Title: Proteome of small urinary extracellular vesicles from humans around living donor kidney transplantation [1-186 of 1118]

Small extracellular vesicles were isolated from human urine collected at several time points around living donor kidney transplantation. These vesicles are shed by cells lining the whole nephron and urinary tract, so their protein cargo offers a non-invasive view of the kidney. Samples from all time points are pooled here to show what the vesicle preparations contain overall.

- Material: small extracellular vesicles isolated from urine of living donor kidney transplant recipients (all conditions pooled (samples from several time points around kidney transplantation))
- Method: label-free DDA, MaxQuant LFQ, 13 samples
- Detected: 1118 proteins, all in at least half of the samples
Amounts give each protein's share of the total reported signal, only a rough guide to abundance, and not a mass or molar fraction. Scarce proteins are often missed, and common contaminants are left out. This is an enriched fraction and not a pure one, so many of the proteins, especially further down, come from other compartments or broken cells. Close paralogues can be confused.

{"gene": "UMOD", "protein name": "Uromodulin", "abundance (%)": 26, "found in": "13/13", "usual location": "apical cell membrane and basolateral cell membrane"}
{"gene": "ACTG1", "protein name": "Actin, cytoplasmic 2", "abundance (%)": 2.9, "found in": "13/13", "usual location": "cytoplasm and cytoskeleton"}
{"gene": "ANPEP", "protein name": "Aminopeptidase N", "abundance (%)": 2.1, "found in": "13/13", "usual location": "cell membrane"}
{"gene": "EGF", "protein name": "Pro-epidermal growth factor", "abundance (%)": 1.4, "found in": "13/13", "usual location": "membrane"}
{"gene": "KNG1", "protein name": "Kininogen-1", "abundance (%)": 1.3, "found in": "13/13", "usual location": "secreted and extracellular space"}
{"gene": "MUC1", "protein name": "Mucin-1", "abundance (%)": 1.3, "found in": "13/13", "usual location": "apical cell membrane and secreted"}
{"gene": "PDCD6IP", "protein name": "Programmed cell death 6-interacting protein", "abundance (%)": 1.2, "found in": "13/13", "usual location": "cytoplasm and cytosol"}
{"gene": "CD59", "protein name": "CD59 glycoprotein", "abundance (%)": 1.2, "found in": "13/13", "usual location": "cell membrane and secreted"}
{"gene": "ALB", "protein name": "Albumin", "abundance (%)": 1.2, "found in": "13/13", "usual location": "secreted"}
{"gene": "IGHA1", "protein name": "Immunoglobulin heavy constant alpha 1", "abundance (%)": 1.1, "found in": "13/13", "usual location": "secreted and cell membrane"}
{"gene": "OLFM4", "protein name": "Olfactomedin-4", "abundance (%)": 1.1, "found in": "13/13", "usual location": "secreted and extracellular space"}
{"gene": "MME", "protein name": "Neprilysin", "abundance (%)": 0.99, "found in": "13/13", "usual location": "cell membrane"}
{"gene": "APOD", "protein name": "Apolipoprotein D", "abundance (%)": 0.98, "found in": "13/13", "usual location": "secreted"}
{"gene": "IST1", "protein name": "IST1 homolog", "abundance (%)": 0.94, "found in": "13/13", "usual location": "cytoplasmic vesicle and cytoplasm"}
{"gene": "DPEP1", "protein name": "Dipeptidase 1", "abundance (%)": 0.93, "found in": "13/13", "usual location": "apical cell membrane and cell projection"}
{"gene": "GPRC5B", "protein name": "G-protein coupled receptor family C group 5 member B", "abundance (%)": 0.92, "found in": "13/13", "usual location": "cell membrane and cytoplasmic vesicle membrane"}
{"gene": "GPRC5C", "protein name": "G-protein coupled receptor family C group 5 member C", "abundance (%)": 0.85, "found in": "13/13", "usual location": "cell membrane and cytoplasmic vesicle membrane"}
{"gene": "GGT1/GGT3P/GGT2P", "protein name": "Glutathione hydrolase 1 proenzyme", "abundance (%)": 0.83, "found in": "13/13", "usual location": "cell membrane"}
{"gene": "CD9", "protein name": "CD9 antigen", "abundance (%)": 0.82, "found in": "13/13", "usual location": "cell membrane and membrane"}
{"gene": "SERPINA1", "protein name": "Alpha-1-antitrypsin", "abundance (%)": 0.81, "found in": "13/13", "usual location": "secreted and endoplasmic reticulum"}
{"gene": "SLC12A1", "protein name": "Solute carrier family 12 member 1", "abundance (%)": 0.8, "found in": "13/13", "usual location": "apical cell membrane"}
{"gene": "CUBN", "protein name": "Cubilin", "abundance (%)": 0.77, "found in": "13/13", "usual location": "apical cell membrane and cell membrane"}
{"gene": "IGHG3", "protein name": "Immunoglobulin heavy constant gamma 3", "abundance (%)": 0.72, "found in": "13/13", "usual location": "secreted and cell membrane"}
{"gene": "PODXL", "protein name": "Podocalyxin", "abundance (%)": 0.71, "found in": "13/13", "usual location": "apical cell membrane and cell projection"}
{"gene": "VASN", "protein name": "Vasorin", "abundance (%)": 0.69, "found in": "13/13", "usual location": "membrane and secreted"}
{"gene": "IGKC", "protein name": "Immunoglobulin kappa constant", "abundance (%)": 0.67, "found in": "13/13", "usual location": "secreted and cell membrane"}
{"gene": "HBA1", "protein name": "Hemoglobin subunit alpha", "abundance (%)": 0.65, "found in": "13/13", "usual location": ""}
{"gene": "DPP4", "protein name": "Dipeptidyl peptidase 4", "abundance (%)": 0.65, "found in": "13/13", "usual location": "secreted and cell membrane"}
{"gene": "PROM1", "protein name": "Prominin-1", "abundance (%)": 0.65, "found in": "13/13", "usual location": "apical cell membrane and cell projection"}
{"gene": "SERPINA5", "protein name": "Plasma serine protease inhibitor", "abundance (%)": 0.6, "found in": "13/13", "usual location": "secreted and extracellular space"}
{"gene": "RPS27A/UBA52/UBB/…", "protein name": "Ubiquitin-ribosomal protein eS31 fusion protein", "abundance (%)": 0.58, "found in": "13/13", "usual location": "cytoplasm and nucleus"}
{"gene": "SDCBP", "protein name": "Syntenin-1", "abundance (%)": 0.54, "found in": "13/13", "usual location": "cell junction and focal adhesion"}
{"gene": "CLU", "protein name": "Clusterin", "abundance (%)": 0.54, "found in": "13/13", "usual location": "secreted and cytoplasm"}
{"gene": "EZR", "protein name": "Ezrin", "abundance (%)": 0.49, "found in": "13/13", "usual location": "apical cell membrane and cell projection"}
{"gene": "HBB", "protein name": "Hemoglobin subunit beta", "abundance (%)": 0.48, "found in": "13/13", "usual location": ""}
{"gene": "ANXA11", "protein name": "Annexin A11", "abundance (%)": 0.47, "found in": "13/13", "usual location": "cytoplasm and melanosome"}
{"gene": "SLC12A3", "protein name": "Solute carrier family 12 member 3", "abundance (%)": 0.47, "found in": "13/13", "usual location": "cell membrane and apical cell membrane"}
{"gene": "MYH9", "protein name": "Myosin-9", "abundance (%)": 0.47, "found in": "13/13", "usual location": "cytoplasm and cytoskeleton"}
{"gene": "CHMP5", "protein name": "Charged multivesicular body protein 5", "abundance (%)": 0.45, "found in": "13/13", "usual location": "cytoplasm and cytosol"}
{"gene": "IGLC3", "protein name": "Immunoglobulin lambda constant 3", "abundance (%)": 0.45, "found in": "13/13", "usual location": "secreted and cell membrane"}
{"gene": "MASP2", "protein name": "Mannan-binding lectin serine protease 2", "abundance (%)": 0.45, "found in": "13/13", "usual location": "secreted"}
{"gene": "PIGR", "protein name": "Polymeric immunoglobulin receptor", "abundance (%)": 0.44, "found in": "13/13", "usual location": "cell membrane and secreted"}
{"gene": "MSN", "protein name": "Moesin", "abundance (%)": 0.44, "found in": "13/13", "usual location": "cell membrane and cytoplasm"}
{"gene": "BROX", "protein name": "BRO1 domain-containing protein BROX", "abundance (%)": 0.43, "found in": "13/13", "usual location": "nucleus"}
{"gene": "CAPN7", "protein name": "Calpain-7", "abundance (%)": 0.41, "found in": "13/13", "usual location": "nucleus"}
{"gene": "DEFA3/DEFA1", "protein name": "Neutrophil defensin 3", "abundance (%)": 0.37, "found in": "13/13", "usual location": "secreted"}
{"gene": "ACP3", "protein name": "Prostatic acid phosphatase", "abundance (%)": 0.37, "found in": "13/13", "usual location": "secreted and cell membrane"}
{"gene": "RPL6", "protein name": "Large ribosomal subunit protein eL6", "abundance (%)": 0.34, "found in": "13/13", "usual location": "cytoplasm and cytosol"}
{"gene": "PROM2", "protein name": "Prominin-2", "abundance (%)": 0.34, "found in": "13/13", "usual location": "apical cell membrane and basolateral cell membrane"}
{"gene": "LGALS3BP", "protein name": "Galectin-3-binding protein", "abundance (%)": 0.34, "found in": "13/13", "usual location": "secreted and extracellular space"}
{"gene": "LRP2", "protein name": "Low-density lipoprotein receptor-related protein 2", "abundance (%)": 0.33, "found in": "13/13", "usual location": "apical cell membrane and endosome lumen"}
{"gene": "HSPA8", "protein name": "Heat shock cognate 71 kDa protein", "abundance (%)": 0.32, "found in": "13/13", "usual location": "cytoplasm and melanosome"}
{"gene": "XPNPEP2", "protein name": "Xaa-Pro aminopeptidase 2", "abundance (%)": 0.32, "found in": "13/13", "usual location": "cell membrane"}
{"gene": "VPS4B", "protein name": "Vacuolar protein sorting-associated protein 4B", "abundance (%)": 0.31, "found in": "13/13", "usual location": "late endosome membrane"}
{"gene": "AMBP", "protein name": "Protein AMBP", "abundance (%)": 0.31, "found in": "13/13", "usual location": "secreted and endoplasmic reticulum"}
{"gene": "DEFB1", "protein name": "Beta-defensin 1", "abundance (%)": 0.31, "found in": "13/13", "usual location": "secreted and membrane"}
{"gene": "ENO1", "protein name": "Alpha-enolase", "abundance (%)": 0.31, "found in": "13/13", "usual location": "cytoplasm and cell membrane"}
{"gene": "VTA1", "protein name": "Vacuolar protein sorting-associated protein VTA1 homolog", "abundance (%)": 0.28, "found in": "13/13", "usual location": "cytoplasm and endosome membrane"}
{"gene": "HSPG2", "protein name": "Basement membrane-specific heparan sulfate proteoglycan core protein", "abundance (%)": 0.28, "found in": "13/13", "usual location": "secreted and extracellular space"}
{"gene": "KIF12", "protein name": "Kinesin-like protein KIF12", "abundance (%)": 0.27, "found in": "13/13", "usual location": "cytoplasm and cytoskeleton"}
{"gene": "C3", "protein name": "Complement C3", "abundance (%)": 0.27, "found in": "13/13", "usual location": "secreted and cell surface"}
{"gene": "TSG101", "protein name": "Tumor susceptibility gene 101 protein", "abundance (%)": 0.26, "found in": "13/13", "usual location": "cytoplasm and early endosome membrane"}
{"gene": "LDHB", "protein name": "L-lactate dehydrogenase B chain", "abundance (%)": 0.26, "found in": "13/13", "usual location": "cytoplasm and mitochondrion"}
{"gene": "IGHG2", "protein name": "Immunoglobulin heavy constant gamma 2", "abundance (%)": 0.26, "found in": "13/13", "usual location": "secreted and cell membrane"}
{"gene": "GSN", "protein name": "Gelsolin", "abundance (%)": 0.26, "found in": "13/13", "usual location": "cytoplasm and cytoskeleton"}
{"gene": "ALDOB", "protein name": "Fructose-bisphosphate aldolase B", "abundance (%)": 0.26, "found in": "13/13", "usual location": "cytoplasm and cytosol"}
{"gene": "PPIA", "protein name": "Peptidyl-prolyl cis-trans isomerase A", "abundance (%)": 0.26, "found in": "13/13", "usual location": "cytoplasm and secreted"}
{"gene": "HSPA1B/HSPA1A", "protein name": "Heat shock 70 kDa protein 1B", "abundance (%)": 0.26, "found in": "13/13", "usual location": "cytoplasm and cytoskeleton"}
{"gene": "IGHG1", "protein name": "Immunoglobulin heavy constant gamma 1", "abundance (%)": 0.25, "found in": "13/13", "usual location": "secreted and cell membrane"}
{"gene": "NPM1", "protein name": "Nucleophosmin", "abundance (%)": 0.25, "found in": "13/13", "usual location": "nucleus and nucleolus"}
{"gene": "CHMP1B", "protein name": "Charged multivesicular body protein 1b", "abundance (%)": 0.25, "found in": "13/13", "usual location": "cytoplasm and cytosol"}
{"gene": "CR1", "protein name": "Complement receptor type 1", "abundance (%)": 0.24, "found in": "13/13", "usual location": "membrane"}
{"gene": "COL6A1", "protein name": "Collagen alpha-1(VI) chain", "abundance (%)": 0.24, "found in": "13/13", "usual location": "secreted and extracellular space"}
{"gene": "ATP1A1", "protein name": "Sodium/potassium-transporting ATPase subunit alpha-1", "abundance (%)": 0.24, "found in": "13/13", "usual location": "cell membrane and basolateral cell membrane"}
{"gene": "VPS4A", "protein name": "Vacuolar protein sorting-associated protein 4A", "abundance (%)": 0.24, "found in": "13/13", "usual location": "late endosome membrane and midbody"}
{"gene": "RPL8", "protein name": "Large ribosomal subunit protein uL2", "abundance (%)": 0.23, "found in": "13/13", "usual location": "cytoplasm"}
{"gene": "PSCA", "protein name": "Prostate stem cell antigen", "abundance (%)": 0.23, "found in": "8/13", "usual location": "cell membrane"}
{"gene": "ZNF578/ZNF702P/ZNF525/…", "protein name": "Zinc finger protein 578", "abundance (%)": 0.23, "found in": "9/13", "usual location": "nucleus"}
{"gene": "PGK1", "protein name": "Phosphoglycerate kinase 1", "abundance (%)": 0.22, "found in": "13/13", "usual location": "cytoplasm and cytosol"}
{"gene": "RPL4", "protein name": "Large ribosomal subunit protein uL4", "abundance (%)": 0.22, "found in": "13/13", "usual location": "cytoplasm"}
{"gene": "NHERF1", "protein name": "Na(+)/H(+) exchange regulatory cofactor NHE-RF1", "abundance (%)": 0.22, "found in": "13/13", "usual location": "cytoplasm and apical cell membrane"}
{"gene": "SLC2A5", "protein name": "Solute carrier family 2, facilitated glucose transporter member 5", "abundance (%)": 0.21, "found in": "13/13", "usual location": "apical cell membrane and cell membrane"}
{"gene": "RAC1/RAC3", "protein name": "Ras-related C3 botulinum toxin substrate 1", "abundance (%)": 0.21, "found in": "13/13", "usual location": "cell membrane and melanosome"}
{"gene": "THY1", "protein name": "Thy-1 membrane glycoprotein", "abundance (%)": 0.21, "found in": "13/13", "usual location": "cell membrane"}
{"gene": "GNAI2", "protein name": "Guanine nucleotide-binding protein G(i) subunit alpha-2", "abundance (%)": 0.21, "found in": "13/13", "usual location": "cytoplasm and cytoskeleton"}
{"gene": "JCHAIN", "protein name": "Immunoglobulin J chain", "abundance (%)": 0.21, "found in": "13/13", "usual location": "secreted"}
{"gene": "GAPDH", "protein name": "Glyceraldehyde-3-phosphate dehydrogenase", "abundance (%)": 0.21, "found in": "13/13", "usual location": "cytoplasm and cytosol"}
{"gene": "CHMP4B", "protein name": "Charged multivesicular body protein 4b", "abundance (%)": 0.2, "found in": "13/13", "usual location": "cytoplasm and cytosol"}
{"gene": "RPL3", "protein name": "Large ribosomal subunit protein uL3", "abundance (%)": 0.2, "found in": "13/13", "usual location": "nucleus and nucleolus"}
{"gene": "ABCB1", "protein name": "ATP-dependent translocase ABCB1", "abundance (%)": 0.2, "found in": "13/13", "usual location": "cell membrane and apical cell membrane"}
{"gene": "CHMP2A", "protein name": "Charged multivesicular body protein 2a", "abundance (%)": 0.2, "found in": "13/13", "usual location": "late endosome membrane and nucleus"}
{"gene": "TF", "protein name": "Serotransferrin", "abundance (%)": 0.19, "found in": "13/13", "usual location": "secreted"}
{"gene": "FCGBP", "protein name": "IgGFc-binding protein", "abundance (%)": 0.19, "found in": "13/13", "usual location": "secreted"}
{"gene": "SERPING1", "protein name": "Plasma protease C1 inhibitor", "abundance (%)": 0.18, "found in": "13/13", "usual location": "secreted"}
{"gene": "GNB2", "protein name": "Guanine nucleotide-binding protein G(I)/G(S)/G(T) subunit beta-2", "abundance (%)": 0.18, "found in": "13/13", "usual location": "cytoplasm and perinuclear region"}
{"gene": "SLC44A2", "protein name": "Choline transporter-like protein 2", "abundance (%)": 0.17, "found in": "13/13", "usual location": "cell membrane and mitochondrion"}
{"gene": "PLAU", "protein name": "Urokinase-type plasminogen activator", "abundance (%)": 0.17, "found in": "13/13", "usual location": "secreted"}
{"gene": "C4B", "protein name": "Complement C4-B", "abundance (%)": 0.17, "found in": "13/13", "usual location": "secreted and synapse"}
{"gene": "B2M", "protein name": "Beta-2-microglobulin", "abundance (%)": 0.17, "found in": "13/13", "usual location": "secreted and cell surface"}
{"gene": "ACE", "protein name": "Angiotensin-converting enzyme", "abundance (%)": 0.16, "found in": "13/13", "usual location": "cell membrane and cytoplasm"}
{"gene": "TUBA1B", "protein name": "Tubulin alpha-1B chain", "abundance (%)": 0.16, "found in": "13/13", "usual location": "cytoplasm and cytoskeleton"}
{"gene": "CALM3/CALM2/CALM1", "protein name": "Calmodulin-3", "abundance (%)": 0.16, "found in": "13/13", "usual location": "cytoplasm and cytoskeleton"}
{"gene": "EEF1A1P5/EEF1A1", "protein name": "Putative elongation factor 1-alpha-like 3", "abundance (%)": 0.16, "found in": "13/13", "usual location": "cytoplasm"}
{"gene": "MAN1A1", "protein name": "Mannosyl-oligosaccharide 1,2-alpha-mannosidase IA", "abundance (%)": 0.15, "found in": "13/13", "usual location": "Golgi"}
{"gene": "PKM", "protein name": "Pyruvate kinase PKM", "abundance (%)": 0.15, "found in": "13/13", "usual location": "cytoplasm and nucleus"}
{"gene": "CHMP2B", "protein name": "Charged multivesicular body protein 2b", "abundance (%)": 0.15, "found in": "13/13", "usual location": "cytoplasm and cytosol"}
{"gene": "IGHM", "protein name": "Immunoglobulin heavy constant mu", "abundance (%)": 0.15, "found in": "13/13", "usual location": "secreted and cell membrane"}
{"gene": "PTPRJ", "protein name": "Receptor-type tyrosine-protein phosphatase eta", "abundance (%)": 0.15, "found in": "13/13", "usual location": "cell membrane and cell projection"}
{"gene": "ALDOA", "protein name": "Fructose-bisphosphate aldolase A", "abundance (%)": 0.14, "found in": "13/13", "usual location": "cytoplasm and myofibril"}
{"gene": "PEBP1", "protein name": "Phosphatidylethanolamine-binding protein 1", "abundance (%)": 0.14, "found in": "13/13", "usual location": "cytoplasm"}
{"gene": "PDZK1/PDZK1P1", "protein name": "Na(+)/H(+) exchange regulatory cofactor NHE-RF3", "abundance (%)": 0.14, "found in": "13/13", "usual location": "membrane and cell membrane"}
{"gene": "YWHAZ", "protein name": "14-3-3 protein zeta/delta", "abundance (%)": 0.14, "found in": "13/13", "usual location": "cytoplasm and melanosome"}
{"gene": "BHMT", "protein name": "Betaine--homocysteine S-methyltransferase 1", "abundance (%)": 0.14, "found in": "13/13", "usual location": "cytoplasm and cytosol"}
{"gene": "RPS8", "protein name": "Small ribosomal subunit protein eS8", "abundance (%)": 0.14, "found in": "13/13", "usual location": "cytoplasm and membrane"}
{"gene": "ASS1", "protein name": "Argininosuccinate synthase", "abundance (%)": 0.13, "found in": "13/13", "usual location": "cytoplasm and cytosol"}
{"gene": "RPS23", "protein name": "Small ribosomal subunit protein uS12", "abundance (%)": 0.13, "found in": "13/13", "usual location": "cytoplasm and cytosol"}
{"gene": "COL15A1", "protein name": "Collagen alpha-1(XV) chain", "abundance (%)": 0.13, "found in": "13/13", "usual location": "secreted and extracellular space"}
{"gene": "EHD1", "protein name": "EH domain-containing protein 1", "abundance (%)": 0.13, "found in": "13/13", "usual location": "recycling endosome membrane and early endosome membrane"}
{"gene": "MYO1C", "protein name": "Unconventional myosin-Ic", "abundance (%)": 0.13, "found in": "13/13", "usual location": "cytoplasm and nucleus"}
{"gene": "GNB1", "protein name": "Guanine nucleotide-binding protein G(I)/G(S)/G(T) subunit beta-1", "abundance (%)": 0.13, "found in": "13/13", "usual location": ""}
{"gene": "ITIH4", "protein name": "Inter-alpha-trypsin inhibitor heavy chain H4", "abundance (%)": 0.13, "found in": "13/13", "usual location": "secreted"}
{"gene": "ENPEP", "protein name": "Glutamyl aminopeptidase", "abundance (%)": 0.13, "found in": "13/13", "usual location": "cell membrane"}
{"gene": "STOM", "protein name": "Stomatin", "abundance (%)": 0.12, "found in": "13/13", "usual location": "cell membrane and cytoplasm"}
{"gene": "RPL7A", "protein name": "Large ribosomal subunit protein eL8", "abundance (%)": 0.12, "found in": "13/13", "usual location": "cytoplasm"}
{"gene": "TUBB4B/TUBB4A", "protein name": "Tubulin beta-4B chain", "abundance (%)": 0.12, "found in": "13/13", "usual location": "cytoplasm and cytoskeleton"}
{"gene": "TMPRSS2", "protein name": "Transmembrane protease serine 2", "abundance (%)": 0.12, "found in": "13/13", "usual location": "cell membrane and secreted"}
{"gene": "ANXA2/ANXA2P2", "protein name": "Annexin A2", "abundance (%)": 0.12, "found in": "13/13", "usual location": "secreted and extracellular space"}
{"gene": "ACY1", "protein name": "Aminoacylase-1", "abundance (%)": 0.12, "found in": "13/13", "usual location": "cytoplasm"}
{"gene": "CNP", "protein name": "2',3'-cyclic-nucleotide 3'-phosphodiesterase", "abundance (%)": 0.12, "found in": "13/13", "usual location": "membrane and melanosome"}
{"gene": "PGLYRP1", "protein name": "Peptidoglycan recognition protein 1", "abundance (%)": 0.11, "found in": "13/13", "usual location": "secreted and cytoplasmic granule"}
{"gene": "RPL7", "protein name": "Large ribosomal subunit protein uL30", "abundance (%)": 0.11, "found in": "13/13", "usual location": "cytoplasm"}
{"gene": "ANXA4", "protein name": "Annexin A4", "abundance (%)": 0.11, "found in": "13/13", "usual location": "zymogen granule membrane"}
{"gene": "TSPAN1", "protein name": "Tetraspanin-1", "abundance (%)": 0.11, "found in": "13/13", "usual location": "cell membrane and lysosome"}
{"gene": "CA2", "protein name": "Carbonic anhydrase 2", "abundance (%)": 0.11, "found in": "13/13", "usual location": "cytoplasm and cell membrane"}
{"gene": "GSTA1/GSTA3", "protein name": "Glutathione S-transferase A1", "abundance (%)": 0.1, "found in": "13/13", "usual location": "cytoplasm"}
{"gene": "CP", "protein name": "Ceruloplasmin", "abundance (%)": 0.1, "found in": "13/13", "usual location": "secreted"}
{"gene": "RHOA", "protein name": "Transforming protein RhoA", "abundance (%)": 0.1, "found in": "13/13", "usual location": "cell membrane and cytoplasm"}
{"gene": "CDC42", "protein name": "Cell division control protein 42 homolog", "abundance (%)": 0.1, "found in": "13/13", "usual location": "cell membrane and cytoplasm"}
{"gene": "NID1", "protein name": "Nidogen-1", "abundance (%)": 0.099, "found in": "13/13", "usual location": "secreted and extracellular space"}
{"gene": "NAPSA", "protein name": "Napsin-A", "abundance (%)": 0.099, "found in": "13/13", "usual location": "secreted"}
{"gene": "MUC5B", "protein name": "Mucin-5B", "abundance (%)": 0.098, "found in": "13/13", "usual location": "secreted"}
{"gene": "PGLS", "protein name": "6-phosphogluconolactonase", "abundance (%)": 0.098, "found in": "13/13", "usual location": "cytoplasm"}
{"gene": "CD14", "protein name": "Monocyte differentiation antigen CD14", "abundance (%)": 0.098, "found in": "13/13", "usual location": "cell membrane and secreted"}
{"gene": "RPL27", "protein name": "Large ribosomal subunit protein eL27", "abundance (%)": 0.097, "found in": "13/13", "usual location": "cytoplasm and cytosol"}
{"gene": "MXRA8", "protein name": "Matrix remodeling-associated protein 8", "abundance (%)": 0.094, "found in": "13/13", "usual location": "cell membrane and cell junction"}
{"gene": "TPI1", "protein name": "Triosephosphate isomerase", "abundance (%)": 0.094, "found in": "13/13", "usual location": "cytoplasm"}
{"gene": "GNA11", "protein name": "Guanine nucleotide-binding protein subunit alpha-11", "abundance (%)": 0.094, "found in": "13/13", "usual location": "cell membrane and cytoplasm"}
{"gene": "S100A6", "protein name": "Protein S100-A6", "abundance (%)": 0.094, "found in": "13/13", "usual location": "nucleus and cytoplasm"}
{"gene": "NPHS2", "protein name": "Podocin", "abundance (%)": 0.093, "found in": "13/13", "usual location": "cell membrane and endoplasmic reticulum"}
{"gene": "CFL1", "protein name": "Cofilin-1", "abundance (%)": 0.092, "found in": "13/13", "usual location": "nucleus and cytoplasm"}
{"gene": "TPP1", "protein name": "Tripeptidyl-peptidase 1", "abundance (%)": 0.092, "found in": "13/13", "usual location": "lysosome and melanosome"}
{"gene": "AHSG", "protein name": "Alpha-2-HS-glycoprotein", "abundance (%)": 0.091, "found in": "13/13", "usual location": "secreted"}
{"gene": "VPS28", "protein name": "Vacuolar protein sorting-associated protein 28 homolog", "abundance (%)": 0.091, "found in": "13/13", "usual location": "cell membrane and late endosome membrane"}
{"gene": "ANXA5", "protein name": "Annexin A5", "abundance (%)": 0.09, "found in": "13/13", "usual location": ""}
{"gene": "DDAH2", "protein name": "Putative hydrolase DDAH2", "abundance (%)": 0.09, "found in": "13/13", "usual location": "cytoplasm and mitochondrion"}
{"gene": "H2AC14/H2AC12/H2AJ/…", "protein name": "Histone H2A type 1-J", "abundance (%)": 0.09, "found in": "13/13", "usual location": "nucleus and chromosome"}
{"gene": "GNAS", "protein name": "Guanine nucleotide-binding protein G(s) subunit alpha isoforms short", "abundance (%)": 0.089, "found in": "13/13", "usual location": "cell membrane"}
{"gene": "VPS37D", "protein name": "Vacuolar protein sorting-associated protein 37D", "abundance (%)": 0.086, "found in": "13/13", "usual location": "late endosome membrane"}
{"gene": "RPL18", "protein name": "Large ribosomal subunit protein eL18", "abundance (%)": 0.085, "found in": "13/13", "usual location": "cytoplasm and cytosol"}
{"gene": "CKB", "protein name": "Creatine kinase B-type", "abundance (%)": 0.085, "found in": "13/13", "usual location": "cytoplasm and cytosol"}
{"gene": "IGFBP7", "protein name": "Insulin-like growth factor-binding protein 7", "abundance (%)": 0.085, "found in": "13/13", "usual location": "secreted"}
{"gene": "EPS8", "protein name": "Epidermal growth factor receptor kinase substrate 8", "abundance (%)": 0.084, "found in": "13/13", "usual location": "cytoplasm and cell cortex"}
{"gene": "ANXA1", "protein name": "Annexin A1", "abundance (%)": 0.084, "found in": "13/13", "usual location": "nucleus and cytoplasm"}
{"gene": "SERPINA3", "protein name": "Alpha-1-antichymotrypsin", "abundance (%)": 0.083, "found in": "13/13", "usual location": "secreted"}
{"gene": "LMAN2", "protein name": "Vesicular integral-membrane protein VIP36", "abundance (%)": 0.082, "found in": "13/13", "usual location": "endoplasmic reticulum and Golgi"}
{"gene": "GNG12", "protein name": "Guanine nucleotide-binding protein G(I)/G(S)/G(O) subunit gamma-12", "abundance (%)": 0.081, "found in": "13/13", "usual location": "cell membrane"}
{"gene": "EHD4", "protein name": "EH domain-containing protein 4", "abundance (%)": 0.081, "found in": "13/13", "usual location": "early endosome membrane and recycling endosome membrane"}
{"gene": "H4C1", "protein name": "Histone H4", "abundance (%)": 0.081, "found in": "13/13", "usual location": "nucleus and chromosome"}
{"gene": "VTN", "protein name": "Vitronectin", "abundance (%)": 0.081, "found in": "13/13", "usual location": "secreted and extracellular space"}
{"gene": "CNDP2", "protein name": "Cytosolic non-specific dipeptidase", "abundance (%)": 0.08, "found in": "13/13", "usual location": "cytoplasm"}
{"gene": "RPS6", "protein name": "Small ribosomal subunit protein eS6", "abundance (%)": 0.08, "found in": "13/13", "usual location": "cytoplasm and nucleus"}
{"gene": "COL18A1", "protein name": "Collagen alpha-1(XVIII) chain", "abundance (%)": 0.079, "found in": "13/13", "usual location": "secreted and extracellular space"}
{"gene": "GDI2", "protein name": "Rab GDP dissociation inhibitor beta", "abundance (%)": 0.078, "found in": "13/13", "usual location": "cytoplasm and membrane"}
{"gene": "PRDX1", "protein name": "Peroxiredoxin-1", "abundance (%)": 0.078, "found in": "13/13", "usual location": "cytoplasm and melanosome"}
{"gene": "ANXA6", "protein name": "Annexin A6", "abundance (%)": 0.078, "found in": "13/13", "usual location": "cytoplasm and melanosome"}
{"gene": "ATP6V1A", "protein name": "V-type proton ATPase catalytic subunit A", "abundance (%)": 0.077, "found in": "13/13", "usual location": "cytoplasm and cytosol"}
{"gene": "EFEMP1", "protein name": "EGF-containing fibulin-like extracellular matrix protein 1", "abundance (%)": 0.076, "found in": "12/13", "usual location": "secreted and extracellular space"}
{"gene": "CPNE3", "protein name": "Copine-3", "abundance (%)": 0.075, "found in": "13/13", "usual location": "nucleus and cytoplasm"}
{"gene": "EPS8L2", "protein name": "Epidermal growth factor receptor kinase substrate 8-like protein 2", "abundance (%)": 0.075, "found in": "13/13", "usual location": "cytoplasm and cell projection"}
{"gene": "RDX", "protein name": "Radixin", "abundance (%)": 0.075, "found in": "13/13", "usual location": "cell membrane and cytoplasm"}
{"gene": "MYH10", "protein name": "Myosin-10", "abundance (%)": 0.074, "found in": "13/13", "usual location": "cell projection and lamellipodium"}
{"gene": "RPL15", "protein name": "Large ribosomal subunit protein eL15", "abundance (%)": 0.074, "found in": "13/13", "usual location": "cytoplasm"}
{"gene": "RETN", "protein name": "Resistin", "abundance (%)": 0.073, "found in": "12/13", "usual location": "secreted"}
{"gene": "HSP90AB1", "protein name": "Heat shock protein HSP 90-beta", "abundance (%)": 0.073, "found in": "13/13", "usual location": "cytoplasm and melanosome"}
{"gene": "AGRN", "protein name": "Agrin", "abundance (%)": 0.073, "found in": "13/13", "usual location": "secreted and extracellular space"}
{"gene": "APOE", "protein name": "Apolipoprotein E", "abundance (%)": 0.073, "found in": "13/13", "usual location": "secreted and extracellular space"}

Values are each protein's share of the total measured intensity, not absolute amounts. Uromodulin, the abundant urinary glycoprotein that commonly co-isolates with urinary vesicles, dominates the list at 26%. Further down are vesicle-biogenesis and ESCRT-associated proteins such as PDCD6IP (ALIX), IST1, CHMP5, BROX, syntenin-1 and CD9, together with markers from along the nephron: podocalyxin and nephrin from podocytes, cubilin and megalin (LRP2) from the proximal tubule, and the NKCC2 and NCC cotransporters (SLC12A1, SLC12A3) from the distal segments. Albumin and immunoglobulins are plasma proteins that pass into urine and co-purify with the vesicles, and haemoglobin also appears, likely from red cells.